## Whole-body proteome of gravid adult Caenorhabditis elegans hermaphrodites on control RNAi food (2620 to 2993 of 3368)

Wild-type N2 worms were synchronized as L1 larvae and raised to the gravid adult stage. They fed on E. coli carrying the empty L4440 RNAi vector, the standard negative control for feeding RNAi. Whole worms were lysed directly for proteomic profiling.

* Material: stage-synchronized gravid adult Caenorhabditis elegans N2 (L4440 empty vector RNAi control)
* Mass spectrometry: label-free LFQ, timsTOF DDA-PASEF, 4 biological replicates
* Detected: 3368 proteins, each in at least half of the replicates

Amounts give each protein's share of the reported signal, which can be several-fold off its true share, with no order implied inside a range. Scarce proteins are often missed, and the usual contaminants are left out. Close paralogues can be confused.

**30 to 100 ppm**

| gene | accession | protein name |
| --- | --- | --- |
| algn-11 | P53993 | GDP-Man:Man(3)GlcNAc(2)-PP-Dol alpha-1,2-mannosyltransferase |
| artJ | ACT38547 | arginine transporter subunit |
| arx-5 | Q9XWV3 | Probable actin-related protein 2/3 complex subunit 3 |
| atg-4.1 | K8ESC5 | Cysteine protease atg-4.1 |
| baeR | ACT39642 | DNA-binding response regulator in two-component regulatory system w |
| bglX | ACT39719 | beta-D-glucoside glucohydrolase, periplasmic |
| C01G10.9 | Q93169 | Methylthioribose-1-phosphate isomerase |
| C02B10.3 | O44443 | EGF-like domain-containing protein C02B10.3 |
| C16C10.8 | Q09464 | Uncharacterized protein C16C10.8 |
| C26F1.3 | Q18232 | Uncharacterized protein C26F1.3 |
| C50D2.7 | Q86S40 | Probable ADP-dependent glucokinase |
| catp-8 | P90747 | Probable manganese-transporting ATPase catp-8 |
| cdf-1 | Q95QW4 | Cation diffusion facilitator family protein 1 |
| cerk-1 | Q9TZI1 | Ceramide kinase 1 |
| clp-4 | Q8IAA9 | Calpain clp-4 |
| cogc-4 | Q95XZ0 | Conserved oligomeric Golgi complex subunit 4 |
| cpna-1 | H2KYS8 | Copine family protein 1 |
| cpna-2 | Q09221 | Copine family protein 2 |
| crld-1 | Q19267 | Protein disulfide isomerase crld-1 |
| ctr-9 | Q03560 | RNA polymerase-associated protein CTR9 |
| cysB | ACT38927 | DNA-binding transcriptional dual regulator, O-acetyl-L-serine-bindi |
| daf-25 | Q9N3Q8 | Dauer abnormal formation protein 25 |
| dapA | ACT40025 | dihydrodipicolinate synthase |
| dcap-2 | O62255 | m7GpppN-mRNA hydrolase dcap-2 |
| dcr-1 | P34529 | Endoribonuclease dcr-1 |
| dcrB | ACT40968 | periplasmic protein |
| dhaM | ACT38852 | fused predicted dihydroxyacetone-specific PTS enzymes: HPr compone |
| dld | ACT39720 | D-lactate dehydrogenase, FAD-binding, NADH independent |
| dxs | ACT38058 | 1-deoxy-D-xylulose-5-phosphate synthase |
| egg-6 | P90920 | Leucine-rich repeat-containing protein egg-6 |
| elpc-3 | Q23651 | Elongator complex protein 3 |
| emb-27 | G5EG38 | Cell division cycle protein 16 homolog |
| ero-1 | Q7YTU4 | Endoplasmic reticulum oxidoreductin-1 |
| erp-44.2 | Q17688 | Endoplasmic reticulum resident protein 44.2 |
| F10C2.4 | P90829 | DNA polymerase delta catalytic subunit |
| F26E4.3 | P90850 | Uncharacterized peptidase C1-like protein F26E4.3 |
| F42H10.3 | P34416 | LIM and SH3 domain protein F42H10.3 |
| F52B11.2 | Q9XUE6 | Probable phosphomannomutase |
| F54D1.6 | Q20762 | Uncharacterized protein F54D1.6 |
| F59B2.3 | P34480 | N-acetylglucosamine-6-phosphate deacetylase |
| fdhE | ACT41413 | formate dehydrogenase accessory protein FdhE |
| fkpB | ACT37726 | FKBP-type peptidyl-prolyl cis-trans isomerase (rotamase) |
| folE | ACT39739 | GTP cyclohydrolase I |
| frdB | ACT41659 | fumarate reductase (anaerobic), Fe-S subunit |
| ftsA | ACT37788 | cell division protein |
| gad-3 | Q960A1 | Probable aldehyde oxidase gad-3 |
| gba-1 | O16580 | Putative glucosylceramidase 1 |
| ges-1 | Q04457 | Gut esterase 1 |
| glgX | ACT40930 | glycogen debranching enzyme |
| glnA | ACT41393 | glutamine synthetase |
| glod-4 | Q09253 | Glyoxalase 1 |
| glpK | ACT41448 | glycerol kinase |
| gly-5 | Q95ZJ1 | Polypeptide N-acetylgalactosaminyltransferase 5 |
| glyQ | ACT41056 | glycyl-tRNA synthetase subunit alpha |
| gmk | ACT41148 | guanylate kinase |
| gpa-16 | Q9N2V6 | Guanine nucleotide-binding protein alpha-16 subunit |
| hdeD | ACT41005 | acid-resistance membrane protein |
| his-24 | P10771 | Histone 24 |
| hmg-4 | P41848 | FACT complex subunit SSRP1-A |
| hoe-1 | O44476 | Zinc phosphodiesterase ELAC protein 2 homolog |
| hscA | ACT40072 | chaperone protein HscA |
| ipla-1 | G5EEM9 | Intracellular phospholipase A1 |
| ipp-5 | Q17848 | Probable type I inositol 1,4,5-trisphosphate 5-phosphatase |
| jhdm-1 | Q95Q98 | JmjC domain-containing histone demethylation protein 1 |
| lin-10 | O17583 | Protein lin-10 |
| lrp-1 | Q04833 | Low-density lipoprotein receptor-related protein |
| M142.8 | Q5WRN3 | Protein-lysine N-methyltransferase M142.8 |
| malQ | ACT40916 | 4-alpha-glucanotransferase (amylomaltase) |
| manA | ACT39246 | mannose-6-phosphate isomerase |
| mel-28 | Q18508 | Protein mel-28 |
| minD | ACT38830 | membrane ATPase of the MinC-MinD-MinE system |
| mlc-5 | Q9XVI9 | Myosin-2 essential light chain |
| moaC | ACT38432 | molybdenum cofactor biosynthesis protein C |
| mrck-1 | O01583 | Serine/threonine-protein kinase mrck-1 |
| mrps-17 | Q11189 | Small ribosomal subunit protein uS17m |
| mua-3 | P34576 | Transmembrane cell adhesion receptor mua-3 |
| nagA | ACT38317 | N-acetylglucosamine-6-phosphate deacetylase |
| nagC | ACT38316 | DNA-binding transcriptional dual regulator, repressor of N-acetylglu |
| narU | ACT39099 | nitrate/nitrite transporter |
| nas-11 | Q21432 | Zinc metalloproteinase nas-11 |
| nas-37 | Q93243 | Zinc metalloproteinase nas-37 |
| ncl-1 | P34611 | B-box type zinc finger protein ncl-1 |
| npp-14 | Q17602 | Nuclear pore complex protein 14 |
| npp-22 | Q8I4N3 | Nucleoporin ndc-1 |
| nrf-5 | Q93796 | Nose resistant to fluoxetine protein 5 |
| pad-1 | Q9XW10 | Protein pad-1 |
| pcbd-1 | Q9TZH6 | Putative pterin-4-alpha-carbinolamine dehydratase |
| pcp-1 | P34610 | Putative serine protease pcp-1 |
| pezo-1 | A0A061ACU2 | Piezo-type mechanosensitive ion channel component 1 |
| pfd-3 | O18054 | Probable prefoldin subunit 3 |
| pgp-1 | P34712 | Multidrug resistance protein pgp-1 |
| pho-1 | Q19076 | Intestinal acid phosphatase |
| pid-1 | Q19541 | Protein pid-1 |
| plsB | ACT41549 | glycerol-3-phosphate acyltransferase |
| pntB | ACT39235 | pyridine nucleotide transhydrogenase |
| potA | ACT38805 | putrescine/spermidine ABC transporter ATPase protein |
| ppk | ACT40047 | polyphosphate kinase |
| prx-12 | Q19189 | Peroxisome assembly protein 12 |
| psd | ACT41664 | phosphatidylserine decarboxylase |
| ptps-1 | O02058 | Putative 6-pyruvoyl tetrahydrobiopterin synthase |
| R12E2.11 | O61790 | Orotate phosphoribosyltransferase |
| R144.12 | Q629J5 | Uncharacterized protein R144.12 |
| rad-8 | Q4W4Z2 | Reticulon-4-interacting protein 1, mitochondrial |
| rer-1 | P52879 | Protein RER1 homolog |
| rfc-4 | P53016 | Replication factor C subunit 4 |
| rfl-1 | Q19360 | NEDD8-activating enzyme E1 catalytic subunit |
| ribC | ACT39297 | riboflavin synthase subunit alpha |
| ric-8 | Q9GSX9 | Chaperone ric-8 |
| riok-2 | Q95Q34 | Serine/threonine-protein kinase RIO2 |
| rpe | ACT40886 | ribulose-phosphate 3-epimerase |
| rpoS | ACT40244 | RNA polymerase sigma factor |
| rpsO | ACT40681 | 30S ribosomal protein S15 |
| rskn-2 | Q18846 | Putative ribosomal protein S6 kinase alpha-2 |
| scc-3 | Q19555 | Cohesin subunit scc-3 |
| secD | ACT38046 | protein export protein SecD |
| snap-29 | P83351 | Soluble NSF attachment protein 29 |
| sufS | ACT39313 | selenocysteine lyase |
| sun-1 | Q20924 | Sun domain-containing protein 1 |
| sut-2 | Q95XU6 | Zinc finger CCCH domain-containing protein 14 |
| swsn-4 | G5EF53 | SWI/SNF chromatin remodeling complex core catalytic subunit swsn-4 |
| syx-4 | P91409 | Putative syntaxin-4 |
| T20B12.3 | P41843 | Uncharacterized protein T20B12.3 |
| T26G10.1 | P34580 | Putative ATP-dependent RNA helicase T26G10.1 |
| tkrA | ACT41048 | 2-ketoaldonate reductase/glyoxylate reductase B |
| tps-2 | O45380 | Alpha,alpha-trehalose-phosphate synthase [UDP-forming] 2 |
| trd-1 | P41842 | Tetratricopeptide repeat-containing protein trd-1 |
| tyrR | ACT38975 | DNA-binding transcriptional dual regulator, tyrosine-binding |
| ufbp-1 | P34623 | DDRGK domain-containing protein 1 |
| ugpC | ACT40946 | glycerol-3-phosphate transporter subunit |
| ugt-47 | Q21706 | Putative UDP-glucuronosyltransferase ugt-47 |
| ugt-60 | P34317 | Putative UDP-glucuronosyltransferase ugt-60 |
| unc-50 | Q10045 | Protein unc-50 |
| unc-57 | B1V8A0 | Endophilin-A homolog |
| usp-48 | G5ECC7 | Ubiquitin carboxyl-terminal hydrolase usp-48 |
| uvrB | ACT38428 | excinuclease ABC subunit B |
| vms-1 | P34511 | tRNA endonuclease vms-1 |
| vps-16 | Q11182 | Vacuolar protein sorting-associated protein 16 homolog |
| vps-26 | O01258 | Vacuolar protein sorting-associated protein 26 |
| WBGene00000106 | T07D3.7b | Protein argonaute |
| WBGene00000111 | T08B1.3 | Aldehyde dehydrogenase |
| WBGene00000208 | Y53F4B.15 |  |
| WBGene00000248 | C54C6.2 | Tubulin beta chain |
| WBGene00000370 | Y73F8A.6 |  |
| WBGene00000371 | F26E4.9 |  |
| WBGene00000528 | T27D12.2b | Chloride channel protein |
| WBGene00000763 | Y57G11C.11a | Ubiquinone biosynthesis O-methyltransferase, mitochondrial |
| WBGene00000965 | C01G8.3 |  |
| WBGene00000982 | T11F9.11 |  |
| WBGene00000985 | C15H11.4 |  |
| WBGene00001034 | R74.4a |  |
| WBGene00001043 | W07A8.3a |  |
| WBGene00001048 | Y71F9B.16a |  |
| WBGene00001134 | D2013.5 |  |
| WBGene00001479 | F53F4.5a | Dimethylaniline monooxygenase |
| WBGene00001589 | H04J21.3b | Gamma-tubulin complex component |
| WBGene00001649 | H13N06.3b | Trehalose-phosphatase |
| WBGene00001772 | F37B1.1 |  |
| WBGene00001813 | F57A10.3 |  |
| WBGene00001830 | T06E4.1 |  |
| WBGene00002035 | F29D10.4 |  |
| WBGene00002038 | T02C12.1 |  |
| WBGene00002041 | Y66H1A.6a |  |
| WBGene00002057 | R04E5.10a | Intermediate filament protein ifd-1 |
| WBGene00002135 | Y8G1A.2 | Innexin |
| WBGene00002174 | W03D8.6e |  |
| WBGene00002219 | K11D9.1b | Kinesin-like protein |
| WBGene00003019 | H32C10.2a |  |
| WBGene00003228 | W03C9.7a |  |
| WBGene00003384 | T06H11.4 |  |
| WBGene00003418 | H26D21.2 |  |
| WBGene00003567 | C10G8.5d |  |
| WBGene00003598 | F26F4.7 |  |
| WBGene00003789 | K12D12.2 |  |
| WBGene00003826 | Y56A3A.1a |  |
| WBGene00003827 | C49H3.5c |  |
| WBGene00004061 | T02D1.5 |  |
| WBGene00004238 | F46G10.5a |  |
| WBGene00004239 | Y45F10A.2 |  |
| WBGene00004326 | T20G5.11 |  |
| WBGene00004378 | F18C12.2b |  |
| WBGene00004681 | F52G2.2d |  |
| WBGene00004759 | F45D3.5 |  |
| WBGene00004881 | Y73B6BL.18a |  |
| WBGene00004984 | ZC404.8 |  |
| WBGene00005647 | C03G6.19 |  |
| WBGene00006407 | F25H5.1e |  |
| WBGene00006463 | T26A5.3 |  |
| WBGene00006481 | D1054.15a |  |
| WBGene00006490 | F36H1.2b |  |
| WBGene00006499 | F44A2.1b |  |
| WBGene00006578 | F25H2.1 |  |
| WBGene00006607 | F57B10.7 | Trehalase |
| WBGene00006839 | F09B9.2a |  |
| WBGene00007100 | B0024.10 |  |
| WBGene00007254 | C01H6.4 | Flavin-containing monooxygenase |
| WBGene00007386 | C06H2.2 |  |
| WBGene00007493 | C09G9.2a |  |
| WBGene00007606 | C15C8.4 |  |
| WBGene00007683 | C18E9.2a |  |
| WBGene00007696 | C24F3.1b | Translocating chain-associated membrane protein |
| WBGene00007882 | C33A12.3a |  |
| WBGene00007924 | C34C12.5 |  |
| WBGene00007972 | C36B1.5 |  |
| WBGene00008107 | C45G3.1 |  |
| WBGene00008296 | C54D10.1 | glutathione S-transferase |
| WBGene00008354 | D1025.2 | Glycine cleavage system H protein |
| WBGene00008410 | D2023.6 |  |
| WBGene00008413 | D2030.3 |  |
| WBGene00008459 | E02H1.8 |  |
| WBGene00008502 | F01G4.3 |  |
| WBGene00008503 | F01G4.4a |  |
| WBGene00008533 | F02E9.10c |  |
| WBGene00008683 | F11A10.2 |  |
| WBGene00008921 | F17C11.10 |  |
| WBGene00008926 | F17H10.2b |  |
| WBGene00009049 | F22B8.7 |  |
| WBGene00009064 | F22G12.4a |  |
| WBGene00009140 | F26A3.1 |  |
| WBGene00009290 | F31D4.2 |  |
| WBGene00009744 | F45H11.3 |  |
| WBGene00010002 | F53F8.5 |  |
| WBGene00010042 | F54C9.6b |  |
| WBGene00010626 | K07C5.3 |  |
| WBGene00010664 | K08E3.4 |  |
| WBGene00010671 | K08E7.1 |  |
| WBGene00010725 | K09E9.2 |  |
| WBGene00010875 | M05D6.2 |  |
| WBGene00011029 | R05D7.4 |  |
| WBGene00011436 | T04F3.1b |  |
| WBGene00011489 | T05F1.2 |  |
| WBGene00011538 | T06E6.1 |  |
| WBGene00011939 | T23B5.1a |  |
| WBGene00012386 | Y6B3A.1a |  |
| WBGene00012551 | Y37D8A.11a |  |
| WBGene00012557 | Y37D8A.19 |  |
| WBGene00012645 | Y39A1A.6 |  |
| WBGene00012704 | Y39C12A.1 |  |
| WBGene00012765 | Y41E3.7b |  |
| WBGene00012885 | Y45F10D.4 |  |
| WBGene00012903 | Y46G5A.12 |  |
| WBGene00012907 | Y46G5A.17 |  |
| WBGene00012936 | Y47D3A.29a | DNA polymerase |
| WBGene00012976 | Y48A6C.3 |  |
| WBGene00012987 | Y48C3A.3 |  |
| WBGene00013243 | Y56A3A.31c |  |
| WBGene00013256 | Y57A10A.13 |  |
| WBGene00013441 | Y66D12A.15 |  |
| WBGene00013481 | Y69H2.3e |  |
| WBGene00013489 | Y69H2.14 |  |
| WBGene00013682 | Y105E8A.25g |  |
| WBGene00013738 | Y111B2A.17 |  |
| WBGene00013969 | ZK337.1b |  |
| WBGene00015267 | BE0003N10.2 |  |
| WBGene00015695 | C10H11.6b | UDP-glucuronosyltransferase |
| WBGene00015702 | C11D2.4 | Queuosine salvage protein |
| WBGene00015777 | C14F5.4 | Sideroflexin |
| WBGene00015781 | C14F11.6 |  |
| WBGene00015800 | C15H9.4 |  |
| WBGene00015828 | C16C4.4b |  |
| WBGene00015955 | C18B2.4 |  |
| WBGene00015975 | C18E3.6a | Adenylyl cyclase-associated protein |
| WBGene00016139 | C26E6.3 |  |
| WBGene00016173 | C27H5.3b |  |
| WBGene00016325 | C32E8.9 |  |
| WBGene00016535 | C39D10.8c |  |
| WBGene00016654 | C44E4.5 |  |
| WBGene00016756 | C49A9.2 |  |
| WBGene00016759 | C49A9.5 |  |
| WBGene00017289 | F09E5.11 |  |
| WBGene00017300 | F09F7.3 | DNA-directed RNA polymerase subunit beta |
| WBGene00017374 | F10G7.11 |  |
| WBGene00017436 | F13H8.3 |  |
| WBGene00017605 | F19F10.9 |  |
| WBGene00017735 | F23C8.6 |  |
| WBGene00017834 | F26F12.3c |  |
| WBGene00017852 | F27C1.2a |  |
| WBGene00017926 | F29C4.2 |  |
| WBGene00018154 | F37C12.13a |  |
| WBGene00018214 | F39H12.3 |  |
| WBGene00018285 | F41E6.4a |  |
| WBGene00018391 | F43E2.2 |  |
| WBGene00018538 | F47B7.7a |  |
| WBGene00018681 | F52C12.4e |  |
| WBGene00018877 | F55D10.1 | Alpha-mannosidase |
| WBGene00018890 | F55F8.2a |  |
| WBGene00018898 | F55F10.1b | Midasin |
| WBGene00018932 | F56B3.8a |  |
| WBGene00019100 | F59B1.8 |  |
| WBGene00019168 | H06I04.3b | Putative rRNA methyltransferase |
| WBGene00019241 | H24K24.4a |  |
| WBGene00019245 | H27M09.1 |  |
| WBGene00019264 | H35B03.2d |  |
| WBGene00019629 | K10D2.3 |  |
| WBGene00019730 | M02D8.4a | Asparagine synthetase |
| WBGene00019738 | M02F4.7 |  |
| WBGene00019762 | M03F8.3a |  |
| WBGene00020207 | T04B8.5b |  |
| WBGene00020394 | T10B5.8 |  |
| WBGene00020399 | T10B11.3 |  |
| WBGene00020651 | T21D12.12 |  |
| WBGene00020742 | T23H2.3 |  |
| WBGene00020847 | T27A10.7 |  |
| WBGene00020962 | W02H5.8 |  |
| WBGene00021021 | W04B5.4 |  |
| WBGene00021200 | Y17G9B.3 | Cytochrome P450 family |
| WBGene00021277 | Y23H5B.6a | RNA helicase |
| WBGene00021324 | Y34B4A.8b |  |
| WBGene00021377 | Y37E11B.5 | tRNA-dihydrouridine(47) synthase |
| WBGene00021467 | Y39G10AR.9a |  |
| WBGene00021829 | Y54E10A.7 |  |
| WBGene00021843 | Y54E10BR.4 |  |
| WBGene00021844 | Y54E10BR.5 | Signal peptidase complex catalytic subunit SEC11 |
| WBGene00021847 | Y54F10AL.1b |  |
| WBGene00022044 | Y66H1A.2a | dolichol-phosphate mannosyltransferase |
| WBGene00022051 | Y67D2.1a | Rab GDP dissociation inhibitor |
| WBGene00022185 | Y71H2AM.20a | Serine\/threonine-protein phosphatase 2A activator |
| WBGene00022348 | Y82E9BR.16a |  |
| WBGene00022646 | ZK40.1 | Putative 1-acyl-sn-glycerol-3-phosphate acyltransferase acl-9 |
| WBGene00022759 | ZK546.2b |  |
| WBGene00023451 | K08E3.10 |  |
| WBGene00043156 | C27F2.9 |  |
| WBGene00044608 | C07G1.8 |  |
| WBGene00044916 | F40F8.11b |  |
| WBGene00045383 | C25A1.4 |  |
| wdr-46 | Q19873 | WD repeat-containing protein 46 |
| ybaD | ACT38051 | hypothetical protein |
| ybiT | ACT38469 | fused predicted transporter subunits of ABC superfamily: ATP-binding |
| ycdO | ACT38702 | hypothetical protein |
| ydcF | ACT39043 | hypothetical protein |
| ydiA | ACT39335 | hypothetical protein |
| yfcF | ACT39882 | predicted enzyme |
| yggH | ACT40442 | tRNA(m7G46)-methyltransferase |
| ygiB | ACT40558 | conserved outer membrane protein |
| yhiR | ACT40994 | predicted DNA (exogenous) processing protein |
| ykfE | ACT37908 | inhibitor of vertebrate C-lysozyme |
| ykgC | ACT37951 | pyridine nucleotide-disulfide oxidoreductase |
| yncD | ACT39081 | predicted iron outer membrane transporter |
| ZK632.12 | P34657 | Uncharacterized protein ZK632.12 |
| ZK673.2 | Q09629 | Probable adenylate kinase isoenzyme ZK673.2 |
| znuA | ACT39489 | high-affinity zinc transporter periplasmic component |
| zyg-12 | Q23529 | Zygote defective protein 12 |

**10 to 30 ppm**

| gene name | accession | name |
| --- | --- | --- |
| cdk-7 | G5EFV5 | Cyclin-dependent kinase 7 |
| cnp-2 | Q9U2D6 | Calcineurin-interacting protein 2 |
| F37A4.1 | P41879 | Uncharacterized protein F37A4.1 |
| gls-1 | Q8I4M5 | Germline survival defective-1 |
| hmp-1 | P90947 | Alpha-catenin-like protein hmp-1 |
| hmt-1 | G5EFD4 | Heavy metal tolerance factor 1 |
| mdoH | ACT38728 | glucosyltransferase MdoH |
| nsun-4 | Q95XR2 | 5-cytosine rRNA methyltransferase nsun-4 |
| phm-2 | O62203 | Pharyngeal muscle protein 2 |
| pssA | ACT40132 | phosphatidylserine synthase |
| rsmC | ACT41870 | 16S ribosomal RNA m2G1207 methyltransferase |
| stdh-1 | Q17703 | Putative steroid dehydrogenase 1 |
| treF | ACT41013 | cytoplasmic trehalase |
| WBGene00000983 | F35B12.2 |  |
| WBGene00001787 | Y53F4B.33 |  |
| WBGene00001844 | K02E10.2a |  |
| WBGene00002021 | F52E1.7a |  |
| WBGene00008922 | F17C11.11b |  |
| WBGene00010922 | M142.5 |  |
| WBGene00011044 | R05H10.3a |  |
| WBGene00011736 | T12D8.9a |  |
| WBGene00011893 | T21C9.6 |  |
| WBGene00013587 | Y80D3A.9 |  |
| WBGene00014141 | ZK899.2 |  |
| WBGene00015007 | B0041.2g |  |
| WBGene00016749 | C48E7.1 |  |
| WBGene00017080 | DC2.3d | Galectin |
| WBGene00017997 | F33D4.5 |  |
| WBGene00021789 | Y51H7C.11 | Nucleolar protein 6 |
| WBGene00022174 | Y71H2AM.9 |  |
| yadG | ACT37819 | predicted transporter subunit: ATP-binding component of ABC superfami |
| ydgJ | ACT39257 | predicted oxidoreductase |
| ytfB | ACT41712 | predicted cell envelope opacity-associated protein |